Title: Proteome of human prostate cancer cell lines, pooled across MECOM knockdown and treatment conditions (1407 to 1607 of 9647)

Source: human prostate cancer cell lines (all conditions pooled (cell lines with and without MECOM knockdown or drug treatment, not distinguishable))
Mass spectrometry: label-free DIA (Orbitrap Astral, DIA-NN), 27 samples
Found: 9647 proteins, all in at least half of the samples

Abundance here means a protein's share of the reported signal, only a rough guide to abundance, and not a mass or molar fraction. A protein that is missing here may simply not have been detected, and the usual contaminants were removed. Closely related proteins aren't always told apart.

{"Rank": 1407, "Gene": "RPL36AL", "Name": "Ribosomal protein eL42-like", "Abundance (%)": 0.011}
{"Rank": 1408, "Gene": "NHERF1", "Name": "Na(+)/H(+) exchange regulatory cofactor NHE-RF1", "Abundance (%)": 0.011}
{"Rank": 1409, "Gene": "ARHGAP1", "Name": "Rho GTPase-activating protein 1", "Abundance (%)": 0.011}
{"Rank": 1410, "Gene": "SEC24C", "Name": "Protein transport protein Sec24C", "Abundance (%)": 0.011}
{"Rank": 1411, "Gene": "ZC3H11A", "Name": "Zinc finger CCCH domain-containing protein 11A", "Abundance (%)": 0.011}
{"Rank": 1412, "Gene": "SEC16A", "Name": "Protein transport protein Sec16A", "Abundance (%)": 0.011}
{"Rank": 1413, "Gene": "CLIC4", "Name": "Chloride intracellular channel protein 4", "Abundance (%)": 0.011}
{"Rank": 1414, "Gene": "SH3GL1", "Name": "Endophilin-A2", "Abundance (%)": 0.011}
{"Rank": 1415, "Gene": "DDRGK1", "Name": "DDRGK domain-containing protein 1", "Abundance (%)": 0.011}
{"Rank": 1416, "Gene": "PAFAH1B1", "Name": "Platelet-activating factor acetylhydrolase IB subunit beta", "Abundance (%)": 0.011}
{"Rank": 1417, "Gene": "TMX2", "Name": "Thioredoxin-related transmembrane protein 2", "Abundance (%)": 0.011}
{"Rank": 1418, "Gene": "MBNL1", "Name": "Muscleblind-like protein 1", "Abundance (%)": 0.011}
{"Rank": 1419, "Gene": "ABCF2", "Name": "ATP-binding cassette sub-family F member 2", "Abundance (%)": 0.011}
{"Rank": 1420, "Gene": "CLPP", "Name": "ATP-dependent Clp protease proteolytic subunit, mitochondrial", "Abundance (%)": 0.011}
{"Rank": 1421, "Gene": "COPS2", "Name": "COP9 signalosome complex subunit 2", "Abundance (%)": 0.011}
{"Rank": 1422, "Gene": "PAPSS1", "Name": "Bifunctional 3'-phosphoadenosine 5'-phosphosulfate synthase 1", "Abundance (%)": 0.011}
{"Rank": 1423, "Gene": "HEXB", "Name": "Beta-hexosaminidase subunit beta", "Abundance (%)": 0.011}
{"Rank": 1424, "Gene": "TOMM34", "Name": "Mitochondrial import receptor subunit TOM34", "Abundance (%)": 0.011}
{"Rank": 1425, "Gene": "ZMPSTE24", "Name": "CAAX prenyl protease 1 homolog", "Abundance (%)": 0.011}
{"Rank": 1426, "Gene": "SLC25A22", "Name": "Mitochondrial glutamate carrier 1", "Abundance (%)": 0.011}
{"Rank": 1427, "Gene": "GPD2", "Name": "Glycerol-3-phosphate dehydrogenase, mitochondrial", "Abundance (%)": 0.011}
{"Rank": 1428, "Gene": "CHPT1", "Name": "Cholinephosphotransferase 1", "Abundance (%)": 0.011}
{"Rank": 1429, "Gene": "RPE", "Name": "Ribulose-phosphate 3-epimerase", "Abundance (%)": 0.011}
{"Rank": 1430, "Gene": "ARPC5L", "Name": "Actin-related protein 2/3 complex subunit 5-like protein", "Abundance (%)": 0.011}
{"Rank": 1431, "Gene": "RCN2", "Name": "Reticulocalbin-2", "Abundance (%)": 0.011}
{"Rank": 1432, "Gene": "PDCD10", "Name": "Programmed cell death protein 10", "Abundance (%)": 0.011}
{"Rank": 1433, "Gene": "PON2", "Name": "Serum paraoxonase/arylesterase 2", "Abundance (%)": 0.011}
{"Rank": 1434, "Gene": "POLR2E", "Name": "DNA-directed RNA polymerases I, II, and III subunit RPABC1", "Abundance (%)": 0.011}
{"Rank": 1435, "Gene": "PFKL", "Name": "ATP-dependent 6-phosphofructokinase, liver type", "Abundance (%)": 0.011}
{"Rank": 1436, "Gene": "MRPS17", "Name": "Small ribosomal subunit protein uS17m", "Abundance (%)": 0.011}
{"Rank": 1437, "Gene": "NOSIP", "Name": "Nitric oxide synthase-interacting protein", "Abundance (%)": 0.011}
{"Rank": 1438, "Gene": "TMED4", "Name": "Transmembrane emp24 domain-containing protein 4", "Abundance (%)": 0.011}
{"Rank": 1439, "Gene": "USP10", "Name": "Ubiquitin carboxyl-terminal hydrolase 10", "Abundance (%)": 0.011}
{"Rank": 1440, "Gene": "MIA3", "Name": "Transport and Golgi organization protein 1 homolog", "Abundance (%)": 0.011}
{"Rank": 1441, "Gene": "MMAB", "Name": "Corrinoid adenosyltransferase MMAB", "Abundance (%)": 0.011}
{"Rank": 1442, "Gene": "DHRS4", "Name": "Dehydrogenase/reductase SDR family member 4", "Abundance (%)": 0.011}
{"Rank": 1443, "Gene": "ALDH1B1", "Name": "Aldehyde dehydrogenase X, mitochondrial", "Abundance (%)": 0.011}
{"Rank": 1444, "Gene": "MRPL13", "Name": "Large ribosomal subunit protein uL13m", "Abundance (%)": 0.011}
{"Rank": 1445, "Gene": "DDX18", "Name": "ATP-dependent RNA helicase DDX18", "Abundance (%)": 0.011}
{"Rank": 1446, "Gene": "HUWE1", "Name": "E3 ubiquitin-protein ligase HUWE1", "Abundance (%)": 0.011}
{"Rank": 1447, "Gene": "NDUFS5", "Name": "NADH dehydrogenase [ubiquinone] iron-sulfur protein 5", "Abundance (%)": 0.011}
{"Rank": 1448, "Gene": "COPS3", "Name": "COP9 signalosome complex subunit 3", "Abundance (%)": 0.011}
{"Rank": 1449, "Gene": "SF3B4", "Name": "Splicing factor 3B subunit 4", "Abundance (%)": 0.011}
{"Rank": 1450, "Gene": "G6PD", "Name": "Glucose-6-phosphate 1-dehydrogenase", "Abundance (%)": 0.011}
{"Rank": 1451, "Gene": "RANBP2", "Name": "E3 SUMO-protein ligase RanBP2", "Abundance (%)": 0.011}
{"Rank": 1452, "Gene": "CRYZ", "Name": "Quinone oxidoreductase", "Abundance (%)": 0.011}
{"Rank": 1453, "Gene": "IPO9", "Name": "Importin-9", "Abundance (%)": 0.011}
{"Rank": 1454, "Gene": "MAGED2", "Name": "Melanoma-associated antigen D2", "Abundance (%)": 0.011}
{"Rank": 1455, "Gene": "DDX50", "Name": "ATP-dependent RNA helicase DDX50", "Abundance (%)": 0.011}
{"Rank": 1456, "Gene": "PEA15", "Name": "Astrocytic phosphoprotein PEA-15", "Abundance (%)": 0.011}
{"Rank": 1457, "Gene": "UBA5", "Name": "Ubiquitin-like modifier-activating enzyme 5", "Abundance (%)": 0.01}
{"Rank": 1458, "Gene": "POLR1C", "Name": "DNA-directed RNA polymerases I and III subunit RPAC1", "Abundance (%)": 0.01}
{"Rank": 1459, "Gene": "MACROH2A2", "Name": "Core histone macro-H2A.2", "Abundance (%)": 0.01}
{"Rank": 1460, "Gene": "DIAPH1", "Name": "Protein diaphanous homolog 1", "Abundance (%)": 0.01}
{"Rank": 1461, "Gene": "GSTK1", "Name": "Glutathione S-transferase kappa 1", "Abundance (%)": 0.01}
{"Rank": 1462, "Gene": "MRPS16", "Name": "Small ribosomal subunit protein bS16m", "Abundance (%)": 0.01}
{"Rank": 1463, "Gene": "PLCB3", "Name": "1-phosphatidylinositol 4,5-bisphosphate phosphodiesterase beta-3", "Abundance (%)": 0.01}
{"Rank": 1464, "Gene": "CIAPIN1", "Name": "Anamorsin", "Abundance (%)": 0.01}
{"Rank": 1465, "Gene": "FAH", "Name": "Fumarylacetoacetase", "Abundance (%)": 0.01}
{"Rank": 1466, "Gene": "KLC2", "Name": "Kinesin light chain 2", "Abundance (%)": 0.01}
{"Rank": 1467, "Gene": "CSTF2", "Name": "Cleavage stimulation factor subunit 2", "Abundance (%)": 0.01}
{"Rank": 1468, "Gene": "SHMT1", "Name": "Serine hydroxymethyltransferase, cytosolic", "Abundance (%)": 0.01}
{"Rank": 1469, "Gene": "C8orf82", "Name": "UPF0598 protein C8orf82", "Abundance (%)": 0.01}
{"Rank": 1470, "Gene": "SRSF5", "Name": "Serine/arginine-rich splicing factor 5", "Abundance (%)": 0.01}
{"Rank": 1471, "Gene": "DPP3", "Name": "Dipeptidyl peptidase 3", "Abundance (%)": 0.01}
{"Rank": 1472, "Gene": "FKBP8", "Name": "Peptidyl-prolyl cis-trans isomerase FKBP8", "Abundance (%)": 0.01}
{"Rank": 1473, "Gene": "CORO1C", "Name": "Coronin-1C", "Abundance (%)": 0.01}
{"Rank": 1474, "Gene": "SERPINB6", "Name": "Serpin B6", "Abundance (%)": 0.01}
{"Rank": 1475, "Gene": "OSBPL8", "Name": "Oxysterol-binding protein-related protein 8", "Abundance (%)": 0.01}
{"Rank": 1476, "Gene": "DRAP1", "Name": "Dr1-associated corepressor", "Abundance (%)": 0.01}
{"Rank": 1477, "Gene": "GYG1", "Name": "Glycogenin-1", "Abundance (%)": 0.01}
{"Rank": 1478, "Gene": "MRPS27", "Name": "Small ribosomal subunit protein mS27", "Abundance (%)": 0.01}
{"Rank": 1479, "Gene": "SCD", "Name": "Stearoyl-CoA desaturase", "Abundance (%)": 0.01}
{"Rank": 1480, "Gene": "RAB3D", "Name": "Ras-related protein Rab-3D", "Abundance (%)": 0.01}
{"Rank": 1481, "Gene": "RFC2", "Name": "Replication factor C subunit 2", "Abundance (%)": 0.01}
{"Rank": 1482, "Gene": "MT-ATP6", "Name": "ATP synthase F(0) complex subunit a", "Abundance (%)": 0.01}
{"Rank": 1483, "Gene": "ZNF324", "Name": "Zinc finger protein 324A", "Abundance (%)": 0.01}
{"Rank": 1484, "Gene": "SMARCB1", "Name": "SWI/SNF-related matrix-associated actin-dependent regulator of chromatin subfamily B member 1", "Abundance (%)": 0.01}
{"Rank": 1485, "Gene": "ITPA", "Name": "Inosine triphosphate pyrophosphatase", "Abundance (%)": 0.01}
{"Rank": 1486, "Gene": "MRPL4", "Name": "Large ribosomal subunit protein uL4m", "Abundance (%)": 0.01}
{"Rank": 1487, "Gene": "MRPL18", "Name": "Large ribosomal subunit protein uL18m", "Abundance (%)": 0.01}
{"Rank": 1488, "Gene": "MESD", "Name": "LRP chaperone MESD", "Abundance (%)": 0.01}
{"Rank": 1489, "Gene": "LSM8", "Name": "U6 snRNA-associated Sm-like protein LSm8", "Abundance (%)": 0.01}
{"Rank": 1490, "Gene": "PGLS", "Name": "6-phosphogluconolactonase", "Abundance (%)": 0.01}
{"Rank": 1491, "Gene": "F11R", "Name": "Junctional adhesion molecule A", "Abundance (%)": 0.01}
{"Rank": 1492, "Gene": "DDX54", "Name": "ATP-dependent RNA helicase DDX54", "Abundance (%)": 0.01}
{"Rank": 1493, "Gene": "ACSL3", "Name": "Fatty acid CoA ligase Acsl3", "Abundance (%)": 0.01}
{"Rank": 1494, "Gene": "PAXX", "Name": "Protein PAXX", "Abundance (%)": 0.01}
{"Rank": 1495, "Gene": "DBNL", "Name": "Drebrin-like protein", "Abundance (%)": 0.01}
{"Rank": 1496, "Gene": "U2SURP", "Name": "U2 snRNP-associated SURP motif-containing protein", "Abundance (%)": 0.01}
{"Rank": 1497, "Gene": "SPTAN1", "Name": "Spectrin alpha chain, non-erythrocytic 1", "Abundance (%)": 0.01}
{"Rank": 1498, "Gene": "RBM10", "Name": "RNA-binding protein 10", "Abundance (%)": 0.01}
{"Rank": 1499, "Gene": "MRPL53", "Name": "Large ribosomal subunit protein mL53", "Abundance (%)": 0.01}
{"Rank": 1500, "Gene": "STAU1", "Name": "Double-stranded RNA-binding protein Staufen homolog 1", "Abundance (%)": 0.01}
{"Rank": 1501, "Gene": "SEC31A", "Name": "Protein transport protein Sec31A", "Abundance (%)": 0.01}
{"Rank": 1502, "Gene": "SUMF2", "Name": "Inactive C-alpha-formylglycine-generating enzyme 2", "Abundance (%)": 0.01}
{"Rank": 1503, "Gene": "POLR1D", "Name": "DNA-directed RNA polymerases I and III subunit RPAC2", "Abundance (%)": 0.01}
{"Rank": 1504, "Gene": "ARPP19", "Name": "cAMP-regulated phosphoprotein 19", "Abundance (%)": 0.01}
{"Rank": 1505, "Gene": "ABI2", "Name": "Abl interactor 2", "Abundance (%)": 0.01}
{"Rank": 1506, "Gene": "YKT6", "Name": "Synaptobrevin homolog YKT6", "Abundance (%)": 0.01}
{"Rank": 1507, "Gene": "RAD23A", "Name": "UV excision repair protein RAD23 homolog A", "Abundance (%)": 0.01}
{"Rank": 1508, "Gene": "MTHFD1L", "Name": "Monofunctional C1-tetrahydrofolate synthase, mitochondrial", "Abundance (%)": 0.01}
{"Rank": 1509, "Gene": "ARHGEF2", "Name": "Rho guanine nucleotide exchange factor 2", "Abundance (%)": 0.01}
{"Rank": 1510, "Gene": "CYRIB", "Name": "CYFIP-related Rac1 interactor B", "Abundance (%)": 0.01}
{"Rank": 1511, "Gene": "PSMD10", "Name": "26S proteasome non-ATPase regulatory subunit 10", "Abundance (%)": 0.01}
{"Rank": 1512, "Gene": "COPS8", "Name": "COP9 signalosome complex subunit 8", "Abundance (%)": 0.01}
{"Rank": 1513, "Gene": "LIMA1", "Name": "LIM domain and actin-binding protein 1", "Abundance (%)": 0.01}
{"Rank": 1514, "Gene": "PRRC2C", "Name": "Protein PRRC2C", "Abundance (%)": 0.01}
{"Rank": 1515, "Gene": "AP2A1", "Name": "AP-2 complex subunit alpha-1", "Abundance (%)": 0.01}
{"Rank": 1516, "Gene": "BPNT2", "Name": "Golgi-resident adenosine 3',5'-bisphosphate 3'-phosphatase", "Abundance (%)": 0.01}
{"Rank": 1517, "Gene": "LSR", "Name": "Lipolysis-stimulated lipoprotein receptor", "Abundance (%)": 0.01}
{"Rank": 1518, "Gene": "NDUFB3", "Name": "NADH dehydrogenase [ubiquinone] 1 beta subcomplex subunit 3", "Abundance (%)": 0.01}
{"Rank": 1519, "Gene": "DNASE2", "Name": "Deoxyribonuclease-2-alpha", "Abundance (%)": 0.01}
{"Rank": 1520, "Gene": "TST", "Name": "Thiosulfate sulfurtransferase", "Abundance (%)": 0.01}
{"Rank": 1521, "Gene": "MGST2", "Name": "Microsomal glutathione S-transferase 2", "Abundance (%)": 0.01}
{"Rank": 1522, "Gene": "MB", "Name": "Myoglobin", "Abundance (%)": 0.01}
{"Rank": 1523, "Gene": "DDX51", "Name": "ATP-dependent RNA helicase DDX51", "Abundance (%)": 0.01}
{"Rank": 1524, "Gene": "MRPL20", "Name": "Large ribosomal subunit protein bL20m", "Abundance (%)": 0.01}
{"Rank": 1525, "Gene": "GSPT2", "Name": "Eukaryotic peptide chain release factor GTP-binding subunit ERF3B", "Abundance (%)": 0.0099}
{"Rank": 1526, "Gene": "CMC2", "Name": "COX assembly mitochondrial protein 2 homolog", "Abundance (%)": 0.0099}
{"Rank": 1527, "Gene": "TMEM43", "Name": "Transmembrane protein 43", "Abundance (%)": 0.0099}
{"Rank": 1528, "Gene": "MAGT1", "Name": "Dolichyl-diphosphooligosaccharide--protein glycosyltransferase subunit MAGT1", "Abundance (%)": 0.0099}
{"Rank": 1529, "Gene": "DECR1", "Name": "2,4-dienoyl-CoA reductase [(3E)-enoyl-CoA-producing], mitochondrial", "Abundance (%)": 0.0099}
{"Rank": 1530, "Gene": "AGK", "Name": "Acylglycerol kinase, mitochondrial", "Abundance (%)": 0.0099}
{"Rank": 1531, "Gene": "GCC1", "Name": "GRIP and coiled-coil domain-containing protein 1", "Abundance (%)": 0.0099}
{"Rank": 1532, "Gene": "KPNA6", "Name": "Importin subunit alpha-7", "Abundance (%)": 0.0099}
{"Rank": 1533, "Gene": "GRWD1", "Name": "Glutamate-rich WD repeat-containing protein 1", "Abundance (%)": 0.0099}
{"Rank": 1534, "Gene": "PMPCA", "Name": "Mitochondrial-processing peptidase subunit alpha", "Abundance (%)": 0.0099}
{"Rank": 1535, "Gene": "PLD3", "Name": "5'-3' exonuclease PLD3", "Abundance (%)": 0.0099}
{"Rank": 1536, "Gene": "POLR2H", "Name": "DNA-directed RNA polymerases I, II, and III subunit RPABC3", "Abundance (%)": 0.0099}
{"Rank": 1537, "Gene": "POP1", "Name": "Ribonucleases P/MRP protein subunit POP1", "Abundance (%)": 0.0099}
{"Rank": 1538, "Gene": "UBA6", "Name": "Ubiquitin-like modifier-activating enzyme 6", "Abundance (%)": 0.0099}
{"Rank": 1539, "Gene": "AGL", "Name": "Glycogen debranching enzyme", "Abundance (%)": 0.0099}
{"Rank": 1540, "Gene": "TOP2A", "Name": "DNA topoisomerase 2-alpha", "Abundance (%)": 0.0098}
{"Rank": 1541, "Gene": "ASH1L", "Name": "Histone-lysine N-methyltransferase ASH1L", "Abundance (%)": 0.0098}
{"Rank": 1542, "Gene": "PPP1R12A", "Name": "Protein phosphatase 1 regulatory subunit 12A", "Abundance (%)": 0.0098}
{"Rank": 1543, "Gene": "NCSTN", "Name": "Nicastrin", "Abundance (%)": 0.0098}
{"Rank": 1544, "Gene": "SEPHS1", "Name": "Selenide, water dikinase 1", "Abundance (%)": 0.0098}
{"Rank": 1545, "Gene": "RRBP1", "Name": "Ribosome-binding protein 1", "Abundance (%)": 0.0098}
{"Rank": 1546, "Gene": "PDCD4", "Name": "Programmed cell death protein 4", "Abundance (%)": 0.0098}
{"Rank": 1547, "Gene": "CYB5B", "Name": "Cytochrome b5 type B", "Abundance (%)": 0.0098}
{"Rank": 1548, "Gene": "MRPS35", "Name": "Small ribosomal subunit protein mS35", "Abundance (%)": 0.0098}
{"Rank": 1549, "Gene": "THOP1", "Name": "Thimet oligopeptidase", "Abundance (%)": 0.0098}
{"Rank": 1550, "Gene": "YTHDF3", "Name": "YTH domain-containing family protein 3", "Abundance (%)": 0.0098}
{"Rank": 1551, "Gene": "HSDL2", "Name": "Hydroxysteroid dehydrogenase-like protein 2", "Abundance (%)": 0.0098}
{"Rank": 1552, "Gene": "ARL2", "Name": "ADP-ribosylation factor-like protein 2", "Abundance (%)": 0.0098}
{"Rank": 1553, "Gene": "SLC7A1", "Name": "High affinity cationic amino acid transporter 1", "Abundance (%)": 0.0098}
{"Rank": 1554, "Gene": "HDHD5", "Name": "Haloacid dehalogenase-like hydrolase domain-containing 5", "Abundance (%)": 0.0098}
{"Rank": 1555, "Gene": "MRPL44", "Name": "Large ribosomal subunit protein mL44", "Abundance (%)": 0.0098}
{"Rank": 1556, "Gene": "IGF2BP2", "Name": "Insulin-like growth factor 2 mRNA-binding protein 2", "Abundance (%)": 0.0098}
{"Rank": 1557, "Gene": "CKAP5", "Name": "Cytoskeleton-associated protein 5", "Abundance (%)": 0.0098}
{"Rank": 1558, "Gene": "MRPL49", "Name": "Large ribosomal subunit protein mL49", "Abundance (%)": 0.0098}
{"Rank": 1559, "Gene": "STARD10", "Name": "START domain-containing protein 10", "Abundance (%)": 0.0098}
{"Rank": 1560, "Gene": "CCAR1", "Name": "Cell division cycle and apoptosis regulator protein 1", "Abundance (%)": 0.0098}
{"Rank": 1561, "Gene": "SPCS1", "Name": "Signal peptidase complex subunit 1", "Abundance (%)": 0.0098}
{"Rank": 1562, "Gene": "GCLC", "Name": "Glutamate--cysteine ligase catalytic subunit", "Abundance (%)": 0.0097}
{"Rank": 1563, "Gene": "UTP18", "Name": "U3 small nucleolar RNA-associated protein 18 homolog", "Abundance (%)": 0.0097}
{"Rank": 1564, "Gene": "UMPS", "Name": "Uridine 5'-monophosphate synthase", "Abundance (%)": 0.0097}
{"Rank": 1565, "Gene": "FAM120A", "Name": "Constitutive coactivator of PPAR-gamma-like protein 1", "Abundance (%)": 0.0097}
{"Rank": 1566, "Gene": "CEPT1", "Name": "Choline/ethanolaminephosphotransferase 1", "Abundance (%)": 0.0097}
{"Rank": 1567, "Gene": "ADK", "Name": "Adenosine kinase", "Abundance (%)": 0.0097}
{"Rank": 1568, "Gene": "CCDC6", "Name": "Coiled-coil domain-containing protein 6", "Abundance (%)": 0.0097}
{"Rank": 1569, "Gene": "NDUFAF4", "Name": "NADH dehydrogenase [ubiquinone] 1 alpha subcomplex assembly factor 4", "Abundance (%)": 0.0097}
{"Rank": 1570, "Gene": "ATP2B1", "Name": "Plasma membrane calcium-transporting ATPase 1", "Abundance (%)": 0.0097}
{"Rank": 1571, "Gene": "ACO1", "Name": "Cytoplasmic aconitate hydratase", "Abundance (%)": 0.0097}
{"Rank": 1572, "Gene": "SBDS", "Name": "Ribosome maturation protein SBDS", "Abundance (%)": 0.0097}
{"Rank": 1573, "Gene": "UCK2", "Name": "Uridine-cytidine kinase 2", "Abundance (%)": 0.0097}
{"Rank": 1574, "Gene": "GMDS", "Name": "GDP-mannose 4,6 dehydratase", "Abundance (%)": 0.0097}
{"Rank": 1575, "Gene": "RPS29", "Name": "Small ribosomal subunit protein uS14", "Abundance (%)": 0.0097}
{"Rank": 1576, "Gene": "MYCBP", "Name": "c-Myc-binding protein", "Abundance (%)": 0.0097}
{"Rank": 1577, "Gene": "CHMP3", "Name": "Charged multivesicular body protein 3", "Abundance (%)": 0.0096}
{"Rank": 1578, "Gene": "MYH10", "Name": "Myosin-10", "Abundance (%)": 0.0096}
{"Rank": 1579, "Gene": "AP2S1", "Name": "AP-2 complex subunit sigma", "Abundance (%)": 0.0096}
{"Rank": 1580, "Gene": "ZNF326", "Name": "DBIRD complex subunit ZNF326", "Abundance (%)": 0.0096}
{"Rank": 1581, "Gene": "NIBAN2", "Name": "Protein Niban 2", "Abundance (%)": 0.0096}
{"Rank": 1582, "Gene": "IQGAP2", "Name": "Ras GTPase-activating-like protein IQGAP2", "Abundance (%)": 0.0096}
{"Rank": 1583, "Gene": "COPS5", "Name": "COP9 signalosome complex subunit 5", "Abundance (%)": 0.0096}
{"Rank": 1584, "Gene": "NAPG", "Name": "Gamma-soluble NSF attachment protein", "Abundance (%)": 0.0096}
{"Rank": 1585, "Gene": "RBM12", "Name": "RNA-binding protein 12", "Abundance (%)": 0.0096}
{"Rank": 1586, "Gene": "TOLLIP", "Name": "Toll-interacting protein", "Abundance (%)": 0.0096}
{"Rank": 1587, "Gene": "QTRT1", "Name": "Queuine tRNA-ribosyltransferase catalytic subunit 1", "Abundance (%)": 0.0095}
{"Rank": 1588, "Gene": "RPF2", "Name": "Ribosome production factor 2 homolog", "Abundance (%)": 0.0095}
{"Rank": 1589, "Gene": "MRPL21", "Name": "Large ribosomal subunit protein bL21m", "Abundance (%)": 0.0095}
{"Rank": 1590, "Gene": "AASDHPPT", "Name": "L-aminoadipate-semialdehyde dehydrogenase-phosphopantetheinyl transferase", "Abundance (%)": 0.0095}
{"Rank": 1591, "Gene": "XPNPEP1", "Name": "Xaa-Pro aminopeptidase 1", "Abundance (%)": 0.0095}
{"Rank": 1592, "Gene": "MRPS25", "Name": "Small ribosomal subunit protein mS25", "Abundance (%)": 0.0095}
{"Rank": 1593, "Gene": "DNMT1", "Name": "DNA (cytosine-5)-methyltransferase 1", "Abundance (%)": 0.0095}
{"Rank": 1594, "Gene": "TSR1", "Name": "Pre-rRNA-processing protein TSR1 homolog", "Abundance (%)": 0.0095}
{"Rank": 1595, "Gene": "MAP1B", "Name": "Microtubule-associated protein 1B", "Abundance (%)": 0.0095}
{"Rank": 1596, "Gene": "NENF", "Name": "Neudesin", "Abundance (%)": 0.0095}
{"Rank": 1597, "Gene": "MAD2L1", "Name": "Mitotic spindle assembly checkpoint protein MAD2A", "Abundance (%)": 0.0095}
{"Rank": 1598, "Gene": "NUFIP2", "Name": "FMR1-interacting protein NUFIP2", "Abundance (%)": 0.0095}
{"Rank": 1599, "Gene": "GPHN", "Name": "Gephyrin", "Abundance (%)": 0.0094}
{"Rank": 1600, "Gene": "PDXDC1", "Name": "Pyridoxal-dependent decarboxylase domain-containing protein 1", "Abundance (%)": 0.0094}
{"Rank": 1601, "Gene": "CCDC86", "Name": "Coiled-coil domain-containing protein 86", "Abundance (%)": 0.0094}
{"Rank": 1602, "Gene": "FTH1", "Name": "Ferritin heavy chain", "Abundance (%)": 0.0094}
{"Rank": 1603, "Gene": "NQO2", "Name": "Ribosyldihydronicotinamide dehydrogenase [quinone]", "Abundance (%)": 0.0094}
{"Rank": 1604, "Gene": "TMEM70", "Name": "Transmembrane protein 70, mitochondrial", "Abundance (%)": 0.0094}
{"Rank": 1605, "Gene": "MRRF", "Name": "Ribosome-recycling factor, mitochondrial", "Abundance (%)": 0.0094}
{"Rank": 1606, "Gene": "FAM136A", "Name": "Protein FAM136A", "Abundance (%)": 0.0094}
{"Rank": 1607, "Gene": "VRK1", "Name": "Serine/threonine-protein kinase VRK1", "Abundance (%)": 0.0094}